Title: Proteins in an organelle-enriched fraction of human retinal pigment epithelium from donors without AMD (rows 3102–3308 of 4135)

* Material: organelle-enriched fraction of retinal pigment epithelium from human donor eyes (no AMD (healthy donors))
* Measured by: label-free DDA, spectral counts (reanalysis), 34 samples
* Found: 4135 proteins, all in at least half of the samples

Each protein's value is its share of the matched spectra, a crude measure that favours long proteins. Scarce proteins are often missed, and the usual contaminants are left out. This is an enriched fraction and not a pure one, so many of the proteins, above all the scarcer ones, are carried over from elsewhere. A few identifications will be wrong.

3102. HARS2 – Histidine--tRNA ligase, mitochondrial; 47 ppm
3103. BLOC1S1 – Biogenesis of lysosome-related organelles complex 1 subunit 1; 47 ppm
3104. TTC13 – Tetratricopeptide repeat protein 13; 47 ppm
3105. AFG2A – ATPase family gene 2 protein homolog A; 47 ppm
3106. SLC36A1 – Proton-coupled amino acid transporter 1; 47 ppm
3107. GNB5 – Guanine nucleotide-binding protein subunit beta-5; 47 ppm
3108. PYCR2 – Pyrroline-5-carboxylate reductase 2; 47 ppm
3109. SRP19 – Signal recognition particle 19 kDa protein; 47 ppm
3110. CIRBP – Cold-inducible RNA-binding protein; 47 ppm
3111. HARS1 – Histidine--tRNA ligase, cytoplasmic; 47 ppm
3112. MTMR3 – Phosphatidylinositol-3,5-bisphosphate 3-phosphatase MTMR3; 47 ppm
3113. CGNL1 – Cingulin-like protein 1; 47 ppm
3114. TACC2 – Transforming acidic coiled-coil-containing protein 2; 46 ppm
3115. SNRPD2 – Small nuclear ribonucleoprotein Sm D2; 46 ppm
3116. STARD3NL – STARD3 N-terminal-like protein; 46 ppm
3117. GDPD5 – Glycerophosphodiester phosphodiesterase domain-containing protein 5; 46 ppm
3118. MAIP1 – m-AAA protease-interacting protein 1, mitochondrial; 46 ppm
3119. GNGT2 – Guanine nucleotide-binding protein G(I)/G(S)/G(O) subunit gamma-T2; 46 ppm
3120. TPM1 – Tropomyosin alpha-1 chain; 46 ppm
3121. GRSF1 – G-rich sequence factor 1; 46 ppm
3122. JAM3 – Junctional adhesion molecule C; 46 ppm
3123. KIF13B – Kinesin-like protein KIF13B; 46 ppm
3124. SNRPA – U1 small nuclear ribonucleoprotein A; 46 ppm
3125. C6orf89 – Bombesin receptor-activated protein C6orf89; 46 ppm
3126. MT-CYB – Cytochrome b; 46 ppm
3127. CD109 – CD109 antigen; 46 ppm
3128. VPS4B – Vacuolar protein sorting-associated protein 4B; 46 ppm
3129. SLC39A11 – Zinc transporter ZIP11; 46 ppm
3130. LBP – Lipopolysaccharide-binding protein; 46 ppm
3131. C8G – Complement component C8 gamma chain; 46 ppm
3132. TMEM94 – Transmembrane protein 94; 46 ppm
3133. CARS2 – Probable cysteine--tRNA ligase, mitochondrial; 46 ppm
3134. PSPC1 – Paraspeckle component 1; 46 ppm
3135. SDC2 – Syndecan-2; 46 ppm
3136. SRPK1 – SRSF protein kinase 1; 46 ppm
3137. KHDRBS1 – KH domain-containing, RNA-binding, signal transduction-associated protein 1; 46 ppm
3138. SLC30A6 – Zinc transporter 6; 46 ppm
3139. H1-4 – Histone H1.4; 46 ppm
3140. EIF2B3 – Translation initiation factor eIF2B subunit gamma; 46 ppm
3141. CERS6 – Ceramide synthase 6; 46 ppm
3142. PRRC2A – Protein PRRC2A; 45 ppm
3143. EMC10 – ER membrane protein complex subunit 10; 45 ppm
3144. NMRAL1 – NmrA-like family domain-containing protein 1; 45 ppm
3145. MYCBP2 – E3 ubiquitin-protein ligase MYCBP2; 45 ppm
3146. MRPS16 – Small ribosomal subunit protein bS16m; 45 ppm
3147. MRPS26 – Small ribosomal subunit protein mS26; 45 ppm
3148. RNF130 – E3 ubiquitin-protein ligase RNF130; 45 ppm
3149. CTSK – Cathepsin K; 45 ppm
3150. NT5E – 5'-nucleotidase; 45 ppm
3151. TNPO2 – Transportin-2; 45 ppm
3152. ARMC1 – Armadillo repeat-containing protein 1; 45 ppm
3153. HMGN1 – Non-histone chromosomal protein HMG-14; 45 ppm
3154. PEX5 – Peroxisomal targeting signal 1 receptor; 45 ppm
3155. SERPINE2 – Glia-derived nexin; 45 ppm
3156. DKK3 – Dickkopf-related protein 3; 45 ppm
3157. CDC42EP4 – Cdc42 effector protein 4; 45 ppm
3158. PFDN6 – Prefoldin subunit 6; 45 ppm
3159. ACTR10 – Actin-related protein 10; 45 ppm
3160. COQ3 – Ubiquinone biosynthesis O-methyltransferase, mitochondrial; 45 ppm
3161. PAK4 – Serine/threonine-protein kinase PAK 4; 45 ppm
3162. NKIRAS1 – NF-kappa-B inhibitor-interacting Ras-like protein 1; 45 ppm
3163. RAB23 – Ras-related protein Rab-23; 45 ppm
3164. COX18 – Cytochrome c oxidase assembly protein COX18, mitochondrial; 45 ppm
3165. MRPS21 – Small ribosomal subunit protein bS21m; 45 ppm
3166. ISYNA1 – Inositol-3-phosphate synthase 1; 44 ppm
3167. SELENON – Selenoprotein N; 44 ppm
3168. MCEE – Methylmalonyl-CoA epimerase, mitochondrial; 44 ppm
3169. APPL1 – DCC-interacting protein 13-alpha; 44 ppm
3170. HLCS – Biotin--protein ligase; 44 ppm
3171. PLXDC2 – Plexin domain-containing protein 2; 44 ppm
3172. KIRREL1 – Kin of IRRE-like protein 1; 44 ppm
3173. CAPN2 – Calpain-2 catalytic subunit; 44 ppm
3174. SLC2A4 – Solute carrier family 2, facilitated glucose transporter member 4; 44 ppm
3175. MMAA – Methylmalonic aciduria type A protein, mitochondrial; 44 ppm
3176. TBCA – Tubulin-specific chaperone A; 44 ppm
3177. MRPL58 – Large ribosomal subunit protein mL62; 44 ppm
3178. MRPL32 – Large ribosomal subunit protein bL32m; 44 ppm
3179. ATOX1 – Copper transport protein ATOX1; 44 ppm
3180. MAPKAP1 – Target of rapamycin complex 2 subunit MAPKAP1; 44 ppm
3181. IFT27 – Intraflagellar transport protein 27 homolog; 44 ppm
3182. RHEB – GTP-binding protein Rheb; 44 ppm
3183. CTPS1 – CTP synthase 1; 44 ppm
3184. ENSA – Alpha-endosulfine; 44 ppm
3185. OCIAD2 – OCIA domain-containing protein 2; 44 ppm
3186. EI24 – Etoposide-induced protein 2.4 homolog; 43 ppm
3187. MPPE1 – Metallophosphoesterase 1; 43 ppm
3188. AP3M2 – AP-3 complex subunit mu-2; 43 ppm
3189. MFSD3 – Major facilitator superfamily domain-containing protein 3; 43 ppm
3190. DDAH2 – Putative hydrolase DDAH2; 43 ppm
3191. HSPBP1 – Hsp70-binding protein 1; 43 ppm
3192. RP2 – Protein XRP2; 43 ppm
3193. TPM4 – Tropomyosin alpha-4 chain; 43 ppm
3194. CHUK – Inhibitor of nuclear factor kappa-B kinase subunit alpha; 43 ppm
3195. ATXN2 – Ataxin-2; 43 ppm
3196. MRPS10 – Small ribosomal subunit protein uS10m; 43 ppm
3197. AAK1 – AP2-associated protein kinase 1; 43 ppm
3198. DEPDC5 – GATOR1 complex protein DEPDC5; 43 ppm
3199. PLPP5 – Phospholipid phosphatase 5; 43 ppm
3200. LYPLA1 – Acyl-protein thioesterase 1; 43 ppm
3201. UCHL5 – Ubiquitin carboxyl-terminal hydrolase isozyme L5; 43 ppm
3202. GPX7 – Glutathione peroxidase 7; 43 ppm
3203. SF1 – Splicing factor 1; 43 ppm
3204. EPB41L4A – Band 4.1-like protein 4A; 42 ppm
3205. SCAI – Protein SCAI; 42 ppm
3206. LYSMD3 – LysM and putative peptidoglycan-binding domain-containing protein 3; 42 ppm
3207. TMCC1 – Transmembrane and coiled-coil domains protein 1; 42 ppm
3208. COX7C – Cytochrome c oxidase subunit 7C, mitochondrial; 42 ppm
3209. BTF3L4 – Transcription factor BTF3 homolog 4; 42 ppm
3210. AP3S2 – AP-3 complex subunit sigma-2; 42 ppm
3211. UNC93B1 – Protein unc-93 homolog B1; 42 ppm
3212. KBTBD11 – Kelch repeat and BTB domain-containing protein 11; 42 ppm
3213. TMEM120B – Transmembrane protein 120B; 42 ppm
3214. LMNB2 – Lamin-B2; 42 ppm
3215. MRPL22 – Large ribosomal subunit protein uL22m; 42 ppm
3216. DNAJC16 – DnaJ homolog subfamily C member 16; 42 ppm
3217. TUBB3 – Tubulin beta-3 chain; 42 ppm
3218. CTDNEP1 – CTD nuclear envelope phosphatase 1; 42 ppm
3219. ITIH4 – Inter-alpha-trypsin inhibitor heavy chain H4; 41 ppm
3220. GLYR1 – Cytokine-like nuclear factor N-PAC; 41 ppm
3221. DPP3 – Dipeptidyl peptidase 3; 41 ppm
3222. SLC24A5 – Sodium/potassium/calcium exchanger 5; 41 ppm
3223. FRMD5 – FERM domain-containing protein 5; 41 ppm
3224. LARGE2 – Xylosyl- and glucuronyltransferase LARGE2; 41 ppm
3225. HCFC1 – Host cell factor 1; 41 ppm
3226. CNBP – CCHC-type zinc finger nucleic acid binding protein; 41 ppm
3227. NIPA1 – Magnesium transporter NIPA1; 41 ppm
3228. SLC35A2 – UDP-galactose translocator; 41 ppm
3229. SAA1 – Serum amyloid A-1 protein; 41 ppm
3230. TBCB – Tubulin-folding cofactor B; 41 ppm
3231. TMEM160 – Transmembrane protein 160; 41 ppm
3232. COG5 – Conserved oligomeric Golgi complex subunit 5; 41 ppm
3233. MAPK3 – Mitogen-activated protein kinase 3; 41 ppm
3234. FNDC3B – Fibronectin type III domain-containing protein 3B; 41 ppm
3235. WDR35 – WD repeat-containing protein 35; 41 ppm
3236. RAD23B – UV excision repair protein RAD23 homolog B; 41 ppm
3237. MRPL18 – Large ribosomal subunit protein uL18m; 41 ppm
3238. SMAP – Small acidic protein; 41 ppm
3239. APC – Adenomatous polyposis coli protein; 41 ppm
3240. PDP1 – [Pyruvate dehydrogenase [acetyl-transferring]]-phosphatase 1, mitochondrial; 41 ppm
3241. SMPD4 – Sphingomyelin phosphodiesterase 4; 41 ppm
3242. CHI3L1 – Chitinase-3-like protein 1; 41 ppm
3243. NHERF2 – Na(+)/H(+) exchange regulatory cofactor NHE-RF2; 41 ppm
3244. GRAMD1B – Protein Aster-B; 40 ppm
3245. POLR2C – DNA-directed RNA polymerase II subunit RPB3; 40 ppm
3246. TIMP1 – Metalloproteinase inhibitor 1; 40 ppm
3247. DENND10 – DENN domain-containing protein 10; 40 ppm
3248. SCYL1 – N-terminal kinase-like protein; 40 ppm
3249. IKBKB – Inhibitor of nuclear factor kappa-B kinase subunit beta; 40 ppm
3250. PRMT5 – Protein arginine N-methyltransferase 5; 40 ppm
3251. SEZ6L2 – Seizure 6-like protein 2; 40 ppm
3252. NUTF2 – Nuclear transport factor 2; 40 ppm
3253. ZDHHC6 – Palmitoyltransferase ZDHHC6; 40 ppm
3254. HDHD3 – Haloacid dehalogenase-like hydrolase domain-containing protein 3; 40 ppm
3255. ENOSF1 – Mitochondrial enolase superfamily member 1; 40 ppm
3256. RANGAP1 – Ran GTPase-activating protein 1; 40 ppm
3257. MTM1 – Myotubularin; 40 ppm
3258. PCYT2 – Ethanolamine-phosphate cytidylyltransferase; 40 ppm
3259. JAG1 – Protein jagged-1; 40 ppm
3260. NAT10 – RNA cytidine acetyltransferase; 40 ppm
3261. RBM39 – RNA-binding protein 39; 40 ppm
3262. DCAF7 – DDB1- and CUL4-associated factor 7; 40 ppm
3263. SIRT2 – NAD-dependent protein deacetylase sirtuin-2; 40 ppm
3264. GOLGA7 – Golgin subfamily A member 7; 40 ppm
3265. D2HGDH – D-2-hydroxyglutarate dehydrogenase, mitochondrial; 39 ppm
3266. PLIN3 – Perilipin-3; 39 ppm
3267. PIEZO1 – Piezo-type mechanosensitive ion channel component 1; 39 ppm
3268. IFT140 – Intraflagellar transport protein 140 homolog; 39 ppm
3269. NIPSNAP3A – Protein NipSnap homolog 3A; 39 ppm
3270. COX7B – Cytochrome c oxidase subunit 7B, mitochondrial; 39 ppm
3271. CDV3 – Protein CDV3 homolog; 39 ppm
3272. MAPK14 – Mitogen-activated protein kinase 14; 39 ppm
3273. ALG10 – Dol-P-Glc:Glc(2)Man(9)GlcNAc(2)-PP-Dol alpha-1,2-glucosyltransferase; 39 ppm
3274. SVIP – Small VCP/p97-interacting protein; 39 ppm
3275. KIF1C – Kinesin-like protein KIF1C; 39 ppm
3276. MRPL10 – Large ribosomal subunit protein uL10m; 39 ppm
3277. CDK6 – Cyclin-dependent kinase 6; 39 ppm
3278. MAGED1 – Melanoma-associated antigen D1; 39 ppm
3279. RPA3 – Replication protein A 14 kDa subunit; 39 ppm
3280. HECTD3 – E3 ubiquitin-protein ligase HECTD3; 39 ppm
3281. FAM91A1 – Protein FAM91A1; 39 ppm
3282. HERPUD1 – Homocysteine-responsive endoplasmic reticulum-resident ubiquitin-like domain member 1 protein; 39 ppm
3283. COPS8 – COP9 signalosome complex subunit 8; 39 ppm
3284. SUMF1 – Formylglycine-generating enzyme; 39 ppm
3285. RPS27L – Ribosomal protein eS27-like; 39 ppm
3286. AIG1 – Androgen-induced gene 1 protein; 39 ppm
3287. COBLL1 – Cordon-bleu protein-like 1; 39 ppm
3288. TMEM131 – Transmembrane protein 131; 39 ppm
3289. VPS36 – Vacuolar protein-sorting-associated protein 36; 39 ppm
3290. ADAM15 – Disintegrin and metalloproteinase domain-containing protein 15; 39 ppm
3291. GOLPH3 – Golgi phosphoprotein 3; 39 ppm
3292. MON1B – Vacuolar fusion protein MON1 homolog B; 39 ppm
3293. UBA5 – Ubiquitin-like modifier-activating enzyme 5; 39 ppm
3294. THUMPD3 – tRNA (guanine(6)-N(2))-methyltransferase THUMP3; 39 ppm
3295. OXSM – 3-oxoacyl-[acyl-carrier-protein] synthase, mitochondrial; 39 ppm
3296. PRKACA – cAMP-dependent protein kinase catalytic subunit alpha; 39 ppm
3297. ARFGEF1 – Brefeldin A-inhibited guanine nucleotide-exchange protein 1; 39 ppm
3298. SLC38A7 – Sodium-coupled neutral amino acid transporter 7; 39 ppm
3299. MIEN1 – Migration and invasion enhancer 1; 39 ppm
3300. PPP6R2 – Serine/threonine-protein phosphatase 6 regulatory subunit 2; 38 ppm
3301. CNGB3 – Cyclic nucleotide-gated channel beta-3; 38 ppm
3302. CPNE1 – Copine-1; 38 ppm
3303. SLC2A13 – Proton myo-inositol cotransporter; 38 ppm
3304. RGS9BP – Regulator of G-protein signaling 9-binding protein; 38 ppm
3305. PODXL2 – Podocalyxin-like protein 2; 38 ppm
3306. SPRYD7 – SPRY domain-containing protein 7; 38 ppm
3307. PACSIN2 – Protein kinase C and casein kinase substrate in neurons protein 2; 38 ppm
3308. AFG1L – AFG1-like ATPase; 38 ppm